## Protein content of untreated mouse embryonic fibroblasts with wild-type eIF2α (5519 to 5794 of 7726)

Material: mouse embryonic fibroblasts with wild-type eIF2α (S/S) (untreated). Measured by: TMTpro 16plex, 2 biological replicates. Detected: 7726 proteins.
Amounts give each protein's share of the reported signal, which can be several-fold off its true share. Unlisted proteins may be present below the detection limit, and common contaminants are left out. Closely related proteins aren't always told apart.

| gene | name | share (ppm) |
| --- | --- | --- |
| Apba3 | Amyloid-beta A4 precursor protein-binding family A member 3 | 18 |
| Tiam1 | Rho guanine nucleotide exchange factor TIAM1 | 18 |
| Ggh | Gamma-glutamyl hydrolase | 18 |
| Brwd1 | Bromodomain and WD repeat-containing protein 1 | 18 |
| Mtif3 | Translation initiation factor IF-3, mitochondrial | 18 |
| Kif7 | Kinesin-like protein KIF7 | 18 |
| Rad54l | DNA repair and recombination protein RAD54-like | 18 |
| Ccdc97 | Coiled-coil domain-containing protein 97 | 18 |
| Ccdc51 | Mitochondrial potassium channel | 18 |
| Raet1e | Retinoic acid early-inducible protein 1-epsilon | 18 |
| Mmtag2 | Multiple myeloma tumor-associated protein 2 homolog | 18 |
| Nab1 | NGFI-A-binding protein 1 | 18 |
| Thbs3 | Thrombospondin-3 | 18 |
| Tmco1 | Calcium load-activated calcium channel | 18 |
| Pttg1 | Securin | 18 |
| Gpsm2 | G-protein-signaling modulator 2 | 18 |
| Dlg5 | Disks large homolog 5 | 18 |
| Trappc5 | Trafficking protein particle complex subunit 5 | 18 |
| Pnpla8 | Calcium-independent phospholipase A2-gamma | 18 |
| Desi2 | Deubiquitinase DESI2 | 18 |
| Tmem161a | Transmembrane protein 161A | 18 |
| Slc25a32 | Solute carrier family 25 member 32 | 18 |
| Ndufaf3 | NADH dehydrogenase [ubiquinone] 1 alpha subcomplex assembly factor 3 | 18 |
| Ccdc117 | Coiled-coil domain-containing protein 117 | 18 |
| Nagpa | N-acetylglucosamine-1-phosphodiester alpha-N-acetylglucosaminidase | 18 |
| H1-0 | Histone H1.0 | 18 |
| Slc44a2 | Choline transporter-like protein 2 | 18 |
| Evc2 | Limbin | 18 |
| Dctpp1 | dCTP pyrophosphatase 1 | 18 |
| Mybl2 | Myb-related protein B | 18 |
| Acp2 | Lysosomal acid phosphatase | 18 |
| Gabpb1 | GA-binding protein subunit beta-1 | 18 |
| Pex26 | Peroxisome assembly protein 26 | 18 |
| Saraf | Store-operated calcium entry-associated regulatory factor | 18 |
| Gla | Alpha-galactosidase A | 18 |
| Fgfr1 | Fibroblast growth factor receptor 1 | 18 |
| Srf | Serum response factor | 18 |
| Slc5a3 | Sodium/myo-inositol cotransporter | 18 |
| Ppp1r12b | Protein phosphatase 1 regulatory subunit 12B | 18 |
| Cuta | Protein CutA | 18 |
| Lrch4 | Leucine-rich repeat and calponin homology domain-containing protein 4 | 18 |
| Med19 | Mediator of RNA polymerase II transcription subunit 19 | 18 |
| Taf8 | Transcription initiation factor TFIID subunit 8 | 18 |
| Cep89 | Centrosomal protein of 89 kDa | 18 |
| Ppp2r5a | Serine/threonine-protein phosphatase 2A 56 kDa regulatory subunit alpha isoform | 18 |
| Dcaf5 | DDB1- and CUL4-associated factor 5 | 18 |
| Ech1 | Delta(3,5)-Delta(2,4)-dienoyl-CoA isomerase, mitochondrial | 18 |
| Derpc | Decreased expression in renal and prostate cancer protein | 18 |
| Polr2i | DNA-directed RNA polymerase II subunit RPB9 | 17 |
| Sgpp1 | Sphingosine-1-phosphate phosphatase 1 | 17 |
| Pter | N-acetyltaurine hydrolase | 17 |
| Paip2 | Polyadenylate-binding protein-interacting protein 2 | 17 |
| Stx4 | Syntaxin-4 | 17 |
| Ephb3 | Ephrin type-B receptor 3 | 17 |
| Agpat5 | 1-acyl-sn-glycerol-3-phosphate acyltransferase epsilon | 17 |
| Wasf1 | Actin-binding protein WASF1 | 17 |
| Prkx | cAMP-dependent protein kinase catalytic subunit PRKX | 17 |
| Psen1 | Presenilin-1 | 17 |
| Pars2 | Probable proline--tRNA ligase, mitochondrial | 17 |
| Acyp2 | Acylphosphatase-2 | 17 |
| Pisd | Phosphatidylserine decarboxylase proenzyme, mitochondrial | 17 |
| Plcg2 | 1-phosphatidylinositol 4,5-bisphosphate phosphodiesterase gamma-2 | 17 |
| Nhlrc3 | NHL repeat-containing protein 3 | 17 |
| Reep4 | Receptor expression-enhancing protein 4 | 17 |
| Znf516 | Zinc finger protein 516 | 17 |
| Unc119 | Protein unc-119 homolog A | 17 |
| Usp37 | Ubiquitin carboxyl-terminal hydrolase 37 | 17 |
| Met | Hepatocyte growth factor receptor | 17 |
| Pet100 | Protein PET100 homolog, mitochondrial | 17 |
| Rsbn1l | Round spermatid basic protein 1-like | 17 |
| Q91WE4 | UPF0729 protein C18orf32 homolog | 17 |
| Dtd2 | D-aminoacyl-tRNA deacylase 2 | 17 |
| Fem1c | Protein fem-1 homolog C | 17 |
| Tmem176b | Transmembrane protein 176B | 17 |
| Pop7 | Ribonuclease P protein subunit p20 | 17 |
| Kif13a | Kinesin-like protein KIF13A | 17 |
| Irf2 | Interferon regulatory factor 2 | 17 |
| Ypel5 | Protein yippee-like 5 | 17 |
| Zfp398 | Zinc finger protein 398 | 17 |
| Fam118b | Protein FAM118B | 17 |
| Ntan1 | Protein N-terminal asparagine amidohydrolase | 17 |
| Kctd9 | BTB/POZ domain-containing protein KCTD9 | 17 |
| Zhx2 | Zinc fingers and homeoboxes protein 2 | 17 |
| Hif1an | Hypoxia-inducible factor 1-alpha inhibitor | 17 |
| Rnaseh1 | Ribonuclease H1 | 17 |
| Thbd | Thrombomodulin | 17 |
| Tprg1l | Tumor protein p63-regulated gene 1-like protein | 17 |
| Snx33 | Sorting nexin-33 | 17 |
| Akap8l | A-kinase anchor protein 8-like | 17 |
| Nudt4 | Diphosphoinositol polyphosphate phosphohydrolase 2 | 17 |
| Pde4d | 3',5'-cyclic-AMP phosphodiesterase 4D | 17 |
| Mt2 | Metallothionein-2 | 17 |
| Mcfd2 | Multiple coagulation factor deficiency protein 2 homolog | 17 |
| Neurl4 | Neuralized-like protein 4 | 17 |
| Dpy19l1 | Protein C-mannosyl-transferase DPY19L1 | 17 |
| Atrip | ATR-interacting protein | 17 |
| Fars2 | Phenylalanine--tRNA ligase, mitochondrial | 17 |
| Ddhd1 | Phospholipase DDHD1 | 17 |
| Stk25 | Serine/threonine-protein kinase 25 | 17 |
| Prkce | Protein kinase C epsilon type | 17 |
| Rtl8b | CAAX box 1 homolog A (Human) | 17 |
| Tut4 | Terminal uridylyltransferase 4 | 17 |
| Rab2b | Ras-related protein Rab-2B | 17 |
| Rnf220 | E3 ubiquitin-protein ligase Rnf220 | 17 |
| Rab30 | Ras-related protein Rab-30 | 17 |
| Gprasp3 | G protein-coupled receptor associated sorting protein 3 | 17 |
| Asah2 | Neutral ceramidase | 17 |
| Wdsub1 | WD repeat, SAM and U-box domain-containing protein 1 | 17 |
| Cenpu | Centromere protein U | 17 |
| B4galt1 | Beta-1,4-galactosyltransferase 1 | 17 |
| Cth | Cystathionine gamma-lyase | 17 |
| Lrrk2 | Leucine-rich repeat serine/threonine-protein kinase 2 | 17 |
| Gse1 | Genetic suppressor element 1 | 17 |
| Q5XFZ0 | UPF0711 protein C18orf21 homolog | 17 |
| Pdxp | Chronophin | 17 |
| Bpgm | Bisphosphoglycerate mutase | 17 |
| Apol9b | Apolipoprotein L 9b | 17 |
| Sugp2 | SURP and G-patch domain-containing protein 2 | 17 |
| Satb2 | DNA-binding protein SATB2 | 17 |
| Rnd3 | Rho-related GTP-binding protein RhoE | 17 |
| Prr12 | Proline-rich protein 12 | 17 |
| Alg13 | UDP-N-acetylglucosamine transferase subunit ALG13 | 17 |
| Lrrc1 | Leucine-rich repeat-containing protein 1 | 17 |
| Erg28 | Ergosterol biosynthetic protein 28 homolog | 17 |
| Dgat1 | Diacylglycerol O-acyltransferase 1 | 17 |
| Pi4k2b | Phosphatidylinositol 4-kinase type 2-beta | 17 |
| Pgm2l1 | Glucose 1,6-bisphosphate synthase | 17 |
| Bloc1s4 | Biogenesis of lysosome-related organelles complex 1 subunit 4 | 17 |
| Cmtr2 | Cap-specific mRNA (nucleoside-2'-O-)-methyltransferase 2 | 17 |
| Pan3 | PAN2-PAN3 deadenylation complex subunit Pan3 | 17 |
| Smg9 | Nonsense-mediated mRNA decay factor SMG9 | 17 |
| Golga7 | Golgin subfamily A member 7 | 17 |
| Nmnat3 | Nicotinamide/nicotinic acid mononucleotide adenylyltransferase 3 | 17 |
| Myd88 | Myeloid differentiation primary response protein MyD88 | 17 |
| Coq4 | Ubiquinone biosynthesis protein COQ4 homolog, mitochondrial | 17 |
| Cntln | Centlein | 17 |
| Ckb | Creatine kinase B-type | 17 |
| Sesn1 | Sestrin-1 | 17 |
| Stx2 | Syntaxin-2 | 17 |
| Acad11 | Acyl-CoA dehydrogenase family member 11 | 17 |
| Fbxw9 | F-box/WD repeat-containing protein 9 | 17 |
| Fbxo42 | F-box only protein 42 | 17 |
| Fam221a | Protein FAM221A | 17 |
| Ube2t | Ubiquitin-conjugating enzyme E2 T | 16 |
| Sdhc | Succinate dehydrogenase cytochrome b560 subunit, mitochondrial | 16 |
| Xiap | E3 ubiquitin-protein ligase XIAP | 16 |
| Cdipt | CDP-diacylglycerol--inositol 3-phosphatidyltransferase | 16 |
| Fam110b | Protein FAM110B | 16 |
| Opa3 | Optic atrophy 3 protein homolog | 16 |
| Nbeal1 | Neurobeachin like 1 | 16 |
| Sigmar1 | Sigma non-opioid intracellular receptor 1 | 16 |
| Phf12 | PHD finger protein 12 | 16 |
| Dph7 | Diphthine methyltransferase | 16 |
| Slc25a46 | Mitochondrial outer membrane protein SLC25A46 | 16 |
| Pikfyve | 1-phosphatidylinositol 3-phosphate 5-kinase | 16 |
| Rspry1 | RING finger and SPRY domain-containing protein 1 | 16 |
| Chst12 | Carbohydrate sulfotransferase 12 | 16 |
| Pcgf6 | Polycomb group RING finger protein 6 | 16 |
| Slc25a16 | Solute carrier family 25 member 16 | 16 |
| Abl1 | Tyrosine-protein kinase ABL1 | 16 |
| Jund | Transcription factor JunD | 16 |
| Lmbrd1 | Lysosomal cobalamin transport escort protein LMBD1 | 16 |
| Itfg1 | T-cell immunomodulatory protein | 16 |
| Ccdc112 | Coiled-coil domain-containing protein 112 | 16 |
| Bloc1s5 | Biogenesis of lysosome-related organelles complex 1 subunit 5 | 16 |
| Lman2l | VIP36-like protein | 16 |
| Ahdc1 | Transcription factor Gibbin | 16 |
| Slc2a1 | Solute carrier family 2, facilitated glucose transporter member 1 | 16 |
| Ggct | Gamma-glutamylcyclotransferase | 16 |
| Vmp1 | Vacuole membrane protein 1 | 16 |
| Ccndbp1 | Cyclin-D1-binding protein 1 | 16 |
| Tspan31 | Tetraspanin-31 | 16 |
| Vma12 | Vacuolar ATPase assembly protein VMA12 | 16 |
| Rhobtb3 | Rho-related BTB domain-containing protein 3 | 16 |
| Dhcr7 | 7-dehydrocholesterol reductase | 16 |
| Isca1 | Iron-sulfur cluster assembly 1 homolog, mitochondrial | 16 |
| Tnrc18 | Trinucleotide repeat-containing gene 18 protein | 16 |
| Rcor2 | REST corepressor 2 | 16 |
| Srxn1 | Sulfiredoxin-1 | 16 |
| Rab22a | Ras-related protein Rab-22A | 16 |
| Sdf2l1 | Stromal cell-derived factor 2-like protein 1 | 16 |
| Hdhd5 | Haloacid dehalogenase-like hydrolase domain-containing 5 | 16 |
| Hmgn3 | High mobility group nucleosome-binding domain-containing protein 3 | 16 |
| Recql4 | ATP-dependent DNA helicase Q4 | 16 |
| Dnttip1 | Deoxynucleotidyltransferase terminal-interacting protein 1 | 16 |
| Q9D7E4 | UPF0449 protein C19orf25 homolog | 16 |
| Pank3 | Pantothenate kinase 3 | 16 |
| Crim1 | Cysteine-rich motor neuron 1 protein | 16 |
| Leng1 | Leukocyte receptor cluster member 1 homolog | 16 |
| Trafd1 | TRAF-type zinc finger domain-containing protein 1 | 16 |
| Rwdd2b | RWD domain-containing protein 2B | 16 |
| Scyl3 | Protein-associating with the carboxyl-terminal domain of ezrin | 16 |
| Tomm6 | Mitochondrial import receptor subunit TOM6 homolog | 16 |
| Wdr7 | WD repeat-containing protein 7 | 16 |
| Med26 | Mediator of RNA polymerase II transcription subunit 26 | 16 |
| Urgcp | Up-regulator of cell proliferation | 16 |
| Arl15 | ADP-ribosylation factor-like protein 15 | 16 |
| Tmt1a | AAM-B protein | 16 |
| Msl3 | MSL complex subunit 3 | 16 |
| Zranb3 | DNA annealing helicase and endonuclease ZRANB3 | 16 |
| Pigw | Glucosaminyl-phosphatidylinositol-acyltransferase PIGW | 16 |
| Spryd7 | SPRY domain-containing protein 7 | 16 |
| Bst2 | Bone marrow stromal antigen 2 | 16 |
| Rab4a | Ras-related protein Rab-4A | 16 |
| Kifc1 | Kinesin-like protein KIFC1 | 16 |
| Znf428 | Zinc finger protein 428 | 16 |
| Arhgap29 | Rho GTPase-activating protein 29 | 16 |
| Ddb2 | DNA damage-binding protein 2 | 16 |
| Mtif2 | Translation initiation factor IF-2, mitochondrial | 16 |
| Smim12 | Small integral membrane protein 12 | 16 |
| Limd2 | LIM domain-containing protein 2 | 16 |
| Dnmt3a | DNA (cytosine-5)-methyltransferase 3A | 16 |
| Rflnb | Refilin-B | 16 |
| Axin1 | Axin-1 | 16 |
| Nek3 | Serine/threonine-protein kinase Nek3 | 16 |
| Ttc21b | Tetratricopeptide repeat protein 21B | 16 |
| Gng5 | Guanine nucleotide-binding protein G(I)/G(S)/G(O) subunit gamma-5 | 16 |
| Pomp | Proteasome maturation protein | 16 |
| Nfya | Nuclear transcription factor Y subunit alpha | 16 |
| Acot2 | Acyl-coenzyme A thioesterase 2, mitochondrial | 16 |
| Mtf2 | Metal-response element-binding transcription factor 2 | 16 |
| Pde7a | High affinity 3',5'-cyclic-AMP phosphodiesterase 7A | 15 |
| Def8 | Differentially expressed in FDCP 8 | 15 |
| Myo9a | Unconventional myosin-IXa | 15 |
| Ebp | 3-beta-hydroxysteroid-Delta(8),Delta(7)-isomerase | 15 |
| Cdk19 | Cyclin-dependent kinase 19 | 15 |
| Col18a1 | Collagen alpha-1(XVIII) chain | 15 |
| Fam168a | Protein FAM168A | 15 |
| Ankrd40 | Ankyrin repeat domain-containing protein 40 | 15 |
| Urm1 | Ubiquitin-related modifier 1 | 15 |
| Mllt1 | Btk-PH-domain binding protein | 15 |
| Ttpal | Alpha-tocopherol transfer protein-like | 15 |
| Igsf8 | Immunoglobulin superfamily member 8 | 15 |
| Bend3 | BEN domain-containing protein 3 | 15 |
| Pxdc1 | PX domain-containing protein 1 | 15 |
| Itgb3bp | Centromere protein R | 15 |
| Nckipsd | NCK-interacting protein with SH3 domain | 15 |
| Pan2 | PAN2-PAN3 deadenylation complex catalytic subunit Pan2 | 15 |
| Sh3bp2 | SH3 domain-binding protein 2 | 15 |
| Cibar1 | CBY1-interacting BAR domain-containing protein 1 | 15 |
| Pla2g6 | 85/88 kDa calcium-independent phospholipase A2 | 15 |
| Cox18 | Cytochrome c oxidase assembly protein COX18, mitochondrial | 15 |
| Nek6 | Serine/threonine-protein kinase Nek6 | 15 |
| Bclaf3 | BCLAF1 and THRAP3 family member 3 | 15 |
| Megf6 | Multiple epidermal growth factor-like domains protein 6 | 15 |
| Cyth1 | Cytohesin-1 | 15 |
| Samtor | S-adenosylmethionine sensor upstream of mTORC1 | 15 |
| Gpd1 | Glycerol-3-phosphate dehydrogenase [NAD(+)], cytoplasmic | 15 |
| Proser1 | Proline and serine-rich protein 1 | 15 |
| Dph1 | 2-(3-amino-3-carboxypropyl)histidine synthase subunit 1 | 15 |
| Szrd1 | SUZ RNA-binding domain-containing | 15 |
| Clk1 | Dual specificity protein kinase CLK1 | 15 |
| Rbbp8 | DNA endonuclease RBBP8 | 15 |
| Tlcd3a | TLC domain-containing protein 3A | 15 |
| Arhgap12 | Rho GTPase-activating protein 12 | 15 |
| Rttn | Rotatin | 15 |
| Sspn | Sarcospan | 15 |
| Brip1 | Fanconi anemia group J protein homolog | 15 |
| Dguok | Deoxyguanosine kinase, mitochondrial | 15 |
| Fsd1 | Fibronectin type III and SPRY domain-containing protein 1 | 15 |
| Lage3 | EKC/KEOPS complex subunit Lage3 | 15 |
| Pdzrn4 | PDZ domain containing RING finger 4 | 15 |
| Dzip1l | Cilium assembly protein DZIP1L | 15 |
| Lamtor1 | Ragulator complex protein LAMTOR1 | 15 |
| Rabl2 | Rab-like protein 2A | 15 |
| Tmem131 | Transmembrane protein 131 | 15 |
| Cds2 | Phosphatidate cytidylyltransferase 2 | 15 |
| Rcor3 | REST corepressor 3 | 15 |
| Sdc2 | Syndecan-2 | 15 |
| Asb3 | Ankyrin repeat and SOCS box protein 3 | 15 |
| Ten1 | CST complex subunit TEN1 | 15 |
| Ocrl | Inositol polyphosphate 5-phosphatase OCRL | 15 |
| Fbxo28 | F-box only protein 28 | 15 |
| Cep97 | Centrosomal protein of 97 kDa | 15 |
| 2310022A10Rik | Uncharacterized protein C19orf47 homolog | 15 |
| Rab24 | Ras-related protein Rab-24 | 15 |